**CTHT_0011310 (GRIP domain-containing protein), Chaetomium thermophilum**

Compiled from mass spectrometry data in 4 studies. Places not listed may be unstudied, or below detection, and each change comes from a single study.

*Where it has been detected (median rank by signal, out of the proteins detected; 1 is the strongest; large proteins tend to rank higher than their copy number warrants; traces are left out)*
mycelium	#1600 of 3700 (1 study)
cultured cells	#2600 of 5000 (1 study)

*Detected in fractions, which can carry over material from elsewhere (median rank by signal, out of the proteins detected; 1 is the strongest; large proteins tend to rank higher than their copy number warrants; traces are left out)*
cultured cells, high-molecular-weight SEC fractions	#460 of 3000 (1 study)

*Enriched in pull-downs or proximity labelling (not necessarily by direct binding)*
Naa15 pull-down vs untagged wild-type control — IgG-Sepharose TAP pull-outs from mycelium of Chaetomium thermophilum — 3.3× (n=3)